Caenorhabditis elegans cec-4 Chromo domain-containing protein cec-4 [Q19972]

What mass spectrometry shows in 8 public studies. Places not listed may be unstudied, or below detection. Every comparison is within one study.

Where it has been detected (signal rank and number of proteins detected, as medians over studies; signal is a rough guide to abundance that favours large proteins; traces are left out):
- whole organism: no. 2600 of 5200 (2 studies, 2600 to 2700)
- whole animal: no. 3100 of 6000 (1 study)
- L4 larva: no. 3800 of 6000 (1 study)

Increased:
- day 6 vs day 0, wild type [insoluble protein aggregates from Caenorhabditis elegans]: 3.4x (n=3)
- ufd-3 mutant vs wild type [whole Caenorhabditis elegans worms]: 3x (n=3)
- day 5 vs day 1 of adulthood, wild type [whole adult C. elegans worms]: 2.5x (n=4)
- day 15 vs day 1 of adulthood, wild type [whole adult C. elegans worms]: 1.9x (n=4)
- ncl-1 RNAi vs control RNAi at adult day 2 [whole adult Caenorhabditis elegans worms fed E. coli HT115]: 2.9x (n=5)
- adult day 12 vs adult day 2, both control RNAi [whole adult Caenorhabditis elegans worms fed E. coli HT115]: 3.4x (n=5)

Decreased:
- added Hsp17 vs no added chaperone [soluble fraction of lysate from non-synchronized hsp-17 deletion Caenorhabditis elegans heated at 37 °C]: 1.7x (n=4)